## Canis lupus AKR1E2 – Aldo-keto reductase family 1 member E2 [J9NSI8]

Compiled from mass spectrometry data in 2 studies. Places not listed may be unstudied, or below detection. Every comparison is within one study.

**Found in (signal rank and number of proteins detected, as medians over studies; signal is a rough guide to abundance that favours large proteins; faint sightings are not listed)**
  endothelial colony-forming cells: #1100 of 7200 (1 study)

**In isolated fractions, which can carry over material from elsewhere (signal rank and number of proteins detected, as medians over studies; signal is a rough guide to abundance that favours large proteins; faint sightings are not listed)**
  duodenum, mucus: #150 of 3300 (1 study)
  jejunum, mucus: #310 of 3500 (1 study)
  ileum, mucus: #640 of 3100 (1 study)

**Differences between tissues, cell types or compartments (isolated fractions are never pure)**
  gastrointestinal mucus from dogs | proximal colon vs jejunum | 7.5× lower (n=2)